Proteome of mouse striatum from wild-type mice carrying a neuron-targeted zinc finger repressor (rows 1–220 of 1765)

Striatum was taken from wild-type littermates in a Huntington's disease study and analysed by label-free proteomics. These mice received a zinc finger protein transcriptional repressor expressed in neurons, built to lower mutant huntingtin (mHTT), so they serve as the non-disease reference for that treatment. The striatum is the brain region hit hardest in Huntington's disease and consists mostly of medium spiny neurons, with astrocytes, oligodendrocytes and blood vessels.

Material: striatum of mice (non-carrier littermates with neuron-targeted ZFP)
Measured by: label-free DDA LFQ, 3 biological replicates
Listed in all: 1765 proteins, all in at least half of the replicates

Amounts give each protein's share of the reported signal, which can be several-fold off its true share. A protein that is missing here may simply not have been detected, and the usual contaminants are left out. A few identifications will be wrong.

rank	gene name	protein	abundance (%)	found in
1	Mbp	Myelin basic protein	8.9	3/3
2	Actb	Actin, cytoplasmic 1	3.5	3/3
3	Tubb4b	Tubulin beta-4B chain	2	3/3
4	H2bc7/Hist1h2bp	Histone H2B type 1-F/J/L	1.7	3/3
5	H2ac25	Histone H2A type 3	1.5	3/3
6	Tubb5	Tubulin beta-5 chain	1.3	3/3
7	Tuba1a	Tubulin alpha-1A chain	1.2	3/3
8	Gapdh	Glyceraldehyde-3-phosphate dehydrogenase	1.1	3/3
9	Atp1a3	Sodium/potassium-transporting ATPase subunit alpha-3	0.93	3/3
10	Atp5f1b	ATP synthase F(1) complex catalytic subunit beta, mitochondrial	0.88	3/3
11	Mdh2	Malate dehydrogenase, mitochondrial	0.85	3/3
12	Ckb	Creatine kinase B-type	0.8	3/3
13	Atp5f1a	ATP synthase F(1) complex subunit alpha, mitochondrial	0.79	3/3
14	Ywhag	14-3-3 protein gamma	0.79	3/3
15	Glul	Glutamine synthetase	0.75	3/3
16	Ywhaz	14-3-3 protein zeta/delta	0.73	3/3
17	Cnp	2',3'-cyclic-nucleotide 3'-phosphodiesterase	0.73	3/3
18	Tubb2a	Tubulin beta-2A chain	0.6	3/3
19	Dpysl2	Dihydropyrimidinase-related protein 2	0.58	3/3
20	Hspa8	Heat shock cognate 71 kDa protein	0.56	3/3
21	Aldoa	Fructose-bisphosphate aldolase A	0.53	3/3
22	Tuba4a	Tubulin alpha-4A chain	0.51	3/3
23	Ldhb	L-lactate dehydrogenase B chain	0.51	3/3
24	Syn1	Synapsin-1	0.45	3/3
25	Ppia	Peptidyl-prolyl cis-trans isomerase A	0.43	3/3
26	Tpi1	Triosephosphate isomerase	0.43	3/3
27	Pgam1	Phosphoglycerate mutase 1	0.42	3/3
28	Stxbp1	Syntaxin-binding protein 1	0.42	3/3
29	Mdh1	Malate dehydrogenase, cytoplasmic	0.41	3/3
30	Slc25a4	ADP/ATP translocase 1	0.41	3/3
31	Tuba1b	Tubulin alpha-1B chain	0.4	3/3
32	Eno2	Gamma-enolase	0.39	3/3
33	Tubb3	Tubulin beta-3 chain	0.38	3/3
34	Ywhah	14-3-3 protein eta	0.37	3/3
35	Plp1	Myelin proteolipid protein	0.37	3/3
36	Pkm	Pyruvate kinase PKM	0.37	3/3
37	Thy1	Thy-1 membrane glycoprotein	0.36	3/3
38	Cycs	Cytochrome c, somatic	0.36	3/3
39	Gnb1	Guanine nucleotide-binding protein G(I)/G(S)/G(T) subunit beta-1	0.35	3/3
40	Atp1b1	Sodium/potassium-transporting ATPase subunit beta-1	0.34	3/3
41	Eno1	Alpha-enolase	0.33	3/3
42	Mtatp8	ATP synthase F(0) complex subunit 8	0.33	3/3
43	Vdac1	Non-selective voltage-gated ion channel VDAC1	0.33	3/3
44	Ckmt1	Creatine kinase U-type, mitochondrial	0.33	3/3
45	Tppp	Tubulin polymerization-promoting protein	0.33	3/3
46	Slc1a2	Excitatory amino acid transporter 2	0.32	3/3
47	Sncb	Beta-synuclein	0.32	3/3
48	Gnao1	Guanine nucleotide-binding protein G(o) subunit alpha	0.3	3/3
49	Pgk1	Phosphoglycerate kinase 1	0.3	3/3
50	Nefl	Neurofilament light polypeptide	0.3	3/3
51	Atp5po	ATP synthase peripheral stalk subunit OSCP, mitochondrial	0.3	3/3
52	Ina	Alpha-internexin	0.3	3/3
53	Ppp3ca	Protein phosphatase 3 catalytic subunit alpha	0.29	3/3
54	Got2	Aspartate aminotransferase, mitochondrial	0.29	3/3
55	Cox6b1	Cytochrome c oxidase subunit 6B1	0.28	3/3
56	Mapt	Microtubule-associated protein tau	0.27	3/3
57	Nefm	Neurofilament medium polypeptide	0.27	3/3
58	Gpm6a	Neuronal membrane glycoprotein M6-a	0.26	3/3
59	Atp1a1	Sodium/potassium-transporting ATPase subunit alpha-1	0.25	3/3
60	Aco2	Aconitate hydratase, mitochondrial	0.25	3/3
61	Ppp1r1b	Protein phosphatase 1 regulatory subunit 1B	0.25	3/3
62	Cox6c	Cytochrome c oxidase subunit 6C	0.24	3/3
63	Eef1a2	Elongation factor 1-alpha 2	0.24	3/3
64	Rps27a	Ubiquitin-ribosomal protein eS31 fusion protein	0.24	3/3
65	Ywhab	14-3-3 protein beta/alpha	0.23	3/3
66	Camk2a	Calcium/calmodulin-dependent protein kinase type II subunit alpha	0.23	3/3
67	Gpi	Glucose-6-phosphate isomerase	0.22	3/3
68	Cltc	Clathrin heavy chain 1	0.22	3/3
69	Snca	Alpha-synuclein	0.22	3/3
70	Gnb2	Guanine nucleotide-binding protein G(I)/G(S)/G(T) subunit beta-2	0.22	3/3
71	Cs	Citrate synthase, mitochondrial	0.21	3/3
72	Cox4i1	Cytochrome c oxidase subunit 4 isoform 1, mitochondrial	0.21	3/3
73	Hspe1	10 kDa heat shock protein, mitochondrial	0.21	3/3
74	Dnm1	Dynamin-1	0.21	3/3
75	Uchl1	Ubiquitin carboxyl-terminal hydrolase isozyme L1	0.21	3/3
76	Atp6v1e1	V-type proton ATPase subunit E 1	0.2	3/3
77	Cend1	Cell cycle exit and neuronal differentiation protein 1	0.2	3/3
78	Atp6v1b2	V-type proton ATPase subunit B, brain isoform	0.2	3/3
79	Ndufb11	NADH dehydrogenase [ubiquinone] 1 beta subcomplex subunit 11, mitochondrial	0.19	3/3
80	Nsf	Vesicle-fusing ATPase	0.19	3/3
81	Hsp90ab1	Heat shock protein HSP 90-beta	0.18	3/3
82	Tubb4a	Tubulin beta-4A chain	0.18	3/3
83	H2az2/H2az1	Histone H2A.V	0.18	3/3
84	Atp2b2	Plasma membrane calcium-transporting ATPase 2	0.18	3/3
85	Atp5mf	ATP synthase F(0) complex subunit f, mitochondrial	0.18	3/3
86	Atp1a2	Sodium/potassium-transporting ATPase subunit alpha-2	0.18	3/3
87	Nrgn	Neurogranin	0.18	3/3
88	Gstp1/Gstp2	Glutathione S-transferase P 1	0.17	3/3
89	Slc25a3	Solute carrier family 25 member 3	0.17	3/3
90	Gap43	Neuromodulin	0.17	3/3
91	Pdhb	Pyruvate dehydrogenase E1 component subunit beta, mitochondrial	0.17	3/3
92	Aldoc	Fructose-bisphosphate aldolase C	0.17	3/3
93	Gdi1	Rab GDP dissociation inhibitor alpha	0.17	3/3
94	Sv2a	Synaptic vesicle glycoprotein 2A	0.17	3/3
95	Camk2b	Calcium/calmodulin-dependent protein kinase type II subunit beta	0.17	3/3
96	Atp6v1a	V-type proton ATPase catalytic subunit A	0.17	3/3
97	Mog	Myelin-oligodendrocyte glycoprotein	0.16	3/3
98	Tkt	Transketolase	0.16	3/3
99	Snap25	Synaptosomal-associated protein 25	0.16	3/3
100	H3c1/H3-3a/H3-5/…	Histone H3.1	0.16	3/3
101	Map1b	Microtubule-associated protein 1B	0.16	3/3
102	Prdx5	Peroxiredoxin-5, mitochondrial	0.16	3/3
103	Idh3a	Isocitrate dehydrogenase [NAD] subunit alpha, mitochondrial	0.15	3/3
104	Syn2	Synapsin-2	0.15	3/3
105	Pcp4	Calmodulin regulator protein PCP4	0.15	3/3
106	Gda	Guanine deaminase	0.15	3/3
107	Crmp1	Dihydropyrimidinase-related protein 1	0.15	3/3
108	Basp1	Brain acid soluble protein 1	0.15	3/3
109	Sptan1	Spectrin alpha chain, non-erythrocytic 1	0.15	3/3
110	Cplx2	Complexin-2	0.15	3/3
111	Cox5b	Cytochrome c oxidase subunit 5B, mitochondrial	0.14	3/3
112	Alb	Albumin	0.14	3/3
113	Uqcrfs1	Cytochrome b-c1 complex subunit Rieske, mitochondrial	0.14	3/3
114	Hist2h2aa1	Histone H2A type 2-A	0.14	3/3
115	Cox6a1	Cytochrome c oxidase subunit 6A1, mitochondrial	0.14	3/3
116	Pdha1	Pyruvate dehydrogenase E1 component subunit alpha, somatic form, mitochondrial	0.14	3/3
117	Rab3a	Ras-related protein Rab-3A	0.14	3/3
118	Oxct1	Succinyl-CoA:3-ketoacid coenzyme A transferase 1, mitochondrial	0.14	3/3
119	Ldha	L-lactate dehydrogenase A chain	0.14	3/3
120	Sh3gl2	Endophilin-A1	0.14	3/3
121	Dlat	Dihydrolipoyllysine-residue acetyltransferase component of pyruvate dehydrogenase complex, mitochondrial	0.14	3/3
122	Suclg1	Succinate--CoA ligase [ADP/GDP-forming] subunit alpha, mitochondrial	0.14	3/3
123	Sptbn1	Spectrin beta chain, non-erythrocytic 1	0.14	3/3
124	Nptn	Neuroplastin	0.14	3/3
125	H1-4	Histone H1.4	0.14	3/3
126	Dbi	Acyl-CoA-binding protein	0.13	3/3
127	Bsn	Protein bassoon	0.13	3/3
128	Hspd1	60 kDa heat shock protein, mitochondrial	0.13	3/3
129	Cfl1	Cofilin-1	0.13	3/3
130	Eef1a1	Elongation factor 1-alpha 1	0.13	3/3
131	Map2	Microtubule-associated protein 2	0.13	3/3
132	Acat1	Acetyl-CoA acetyltransferase, mitochondrial	0.13	3/3
133	Septin7	Septin-7	0.13	3/3
134	Atp5pd	ATP synthase peripheral stalk subunit d, mitochondrial	0.13	3/3
135	Got1	Aspartate aminotransferase, cytoplasmic	0.13	3/3
136	Uqcrc1	Cytochrome b-c1 complex subunit 1, mitochondrial	0.13	3/3
137	Atp1b2	Sodium/potassium-transporting ATPase subunit beta-2	0.13	3/3
138	Tpm3	Tropomyosin alpha-3 chain	0.13	3/3
139	Slc25a5	ADP/ATP translocase 2	0.13	3/3
140	Rac1	Ras-related C3 botulinum toxin substrate 1	0.13	3/3
141	Hnrnpa2b1	Heterogeneous nuclear ribonucleoproteins A2/B1	0.13	3/3
142	Uqcrq	Cytochrome b-c1 complex subunit 8	0.13	3/3
143	Mtco2	Cytochrome c oxidase subunit 2	0.12	3/3
144	H2bu2/H2bc26	H2B.U histone 2	0.12	3/3
145	Actn1	Alpha-actinin-1	0.12	3/3
146	Ywhaq	14-3-3 protein theta	0.12	3/3
147	Map1a	Microtubule-associated protein 1A	0.12	3/3
148	Atp5pb	ATP synthase peripheral stalk subunit b, mitochondrial	0.12	3/3
149	Rhoa	Transforming protein RhoA	0.12	3/3
150	Map6	Microtubule-associated protein 6	0.12	3/3
151	Dynll2	Dynein light chain 2, cytoplasmic	0.12	3/3
152	Atp5mg	ATP synthase F(0) complex subunit g, mitochondrial	0.11	3/3
153	Baiap2	BAR/IMD domain-containing adapter protein 2	0.11	3/3
154	Cdc42	Cell division control protein 42 homolog	0.11	3/3
155	Dld	Dihydrolipoyl dehydrogenase, mitochondrial	0.11	3/3
156	Uqcrc2	Cytochrome b-c1 complex subunit 2, mitochondrial	0.11	3/3
157	Hmgb1	High mobility group protein B1	0.11	3/3
158	Uqcrh	Cytochrome b-c1 complex subunit 6, mitochondrial	0.11	3/3
159	Hspa9	Stress-70 protein, mitochondrial	0.11	3/3
160	Shank3	SH3 and multiple ankyrin repeat domains protein 3	0.11	3/3
161	Rab1a	Ras-related protein Rab-1A	0.11	3/3
162	Ppp2r1a	Serine/threonine-protein phosphatase 2A 65 kDa regulatory subunit A alpha isoform	0.11	3/3
163	Snap91	Clathrin coat assembly protein AP180	0.1	3/3
164	Ndufa4	Cytochrome c oxidase subunit NDUFA4	0.1	3/3
165	Hnrnpu	Heterogeneous nuclear ribonucleoprotein U	0.1	3/3
166	Stx1b	Syntaxin-1B	0.1	3/3
167	Rtn4	Reticulon-4	0.1	3/3
168	Pebp1	Phosphatidylethanolamine-binding protein 1	0.1	3/3
169	Synj1	Synaptojanin-1	0.099	3/3
170	Hk1	Hexokinase-1	0.099	3/3
171	Atp6v1g2	V-type proton ATPase subunit G 2	0.099	3/3
172	Cox5a	Cytochrome c oxidase subunit 5A, mitochondrial	0.098	3/3
173	Prrt2	Proline-rich transmembrane protein 2	0.098	3/3
174	Prdx1	Peroxiredoxin-1	0.097	3/3
175	Ca2	Carbonic anhydrase 2	0.096	3/3
176	H4c1	Histone H4	0.096	3/3
177	Stmn1	Stathmin	0.096	3/3
178	Txn	Thioredoxin	0.095	3/3
179	Cisd1	CDGSH iron-sulfur domain-containing protein 1	0.093	3/3
180	Scrn1	Secernin-1	0.093	3/3
181	Ddah1	N(G),N(G)-dimethylarginine dimethylaminohydrolase 1	0.093	3/3
182	Syt1	Synaptotagmin-1	0.092	3/3
183	Clta	Clathrin light chain A	0.092	3/3
184	Ap2m1	AP-2 complex subunit mu	0.092	3/3
185	Ank2	Ankyrin-2	0.092	3/3
186	Add1	Alpha-adducin	0.091	3/3
187	Glud1	Glutamate dehydrogenase 1, mitochondrial	0.09	3/3
188	Rhob	Rho-related GTP-binding protein RhoB	0.089	3/3
189	Ppp2ca	Serine/threonine-protein phosphatase 2A catalytic subunit alpha isoform	0.089	3/3
190	Ywhae	14-3-3 protein epsilon	0.089	3/3
191	Mobp	Myelin-associated oligodendrocyte basic protein	0.089	3/3
192	Ntm	Neurotrimin	0.088	3/3
193	Syp	Synaptophysin	0.088	3/3
194	Uba1	Ubiquitin-like modifier-activating enzyme 1	0.087	3/3
195	Rtn1	Reticulon-1	0.087	3/3
196	Bcas1	Breast carcinoma-amplified sequence 1 homolog	0.087	3/3
197	Nme1	Nucleoside diphosphate kinase A	0.086	3/3
198	Anp32a	Acidic leucine-rich nuclear phosphoprotein 32 family member A	0.086	3/3
199	Mt3	Metallothionein-3	0.085	3/3
200	Ptms	Parathymosin	0.084	3/3
201	Ndufa8	NADH dehydrogenase [ubiquinone] 1 alpha subcomplex subunit 8	0.084	3/3
202	Npm1	Nucleophosmin	0.084	3/3
203	Rabep1	Rab GTPase-binding effector protein 1	0.083	2/3
204	Epb41l3	Band 4.1-like protein 3	0.083	3/3
205	Coro1c	Coronin-1C	0.082	3/3
206	Ndufc2	NADH dehydrogenase [ubiquinone] 1 subunit C2	0.082	3/3
207	Gja1	Gap junction alpha-1 protein	0.081	3/3
208	Ndufs6	NADH dehydrogenase [ubiquinone] iron-sulfur protein 6, mitochondrial	0.081	3/3
209	Mif	Macrophage migration inhibitory factor	0.081	3/3
210	Sirt2	NAD-dependent protein deacetylase sirtuin-2	0.08	3/3
211	Mapre3	Microtubule-associated protein RP/EB family member 3	0.08	3/3
212	Sdhb	Succinate dehydrogenase [ubiquinone] iron-sulfur subunit, mitochondrial	0.08	3/3
213	Ptges3	Prostaglandin E synthase 3	0.08	3/3
214	Omg	Oligodendrocyte-myelin glycoprotein	0.08	3/3
215	Akap5	A-kinase anchor protein 5	0.08	3/3
216	Cyc1	Cytochrome c1, heme protein, mitochondrial	0.08	3/3
217	Apoe	Apolipoprotein E	0.079	3/3
218	Ap2b1	AP-2 complex subunit beta	0.078	3/3
219	Cap1	Adenylyl cyclase-associated protein 1	0.078	3/3
220	Ogdh	2-oxoglutarate dehydrogenase complex component E1	0.078	3/3

Myelin proteins (Mbp, Plp1, Cnp) rank near the top alongside cytoskeletal and glycolytic enzymes, neuronal proteins such as Atp1a3, Syn1 and Stxbp1, and astrocytic Glul and Slc1a2.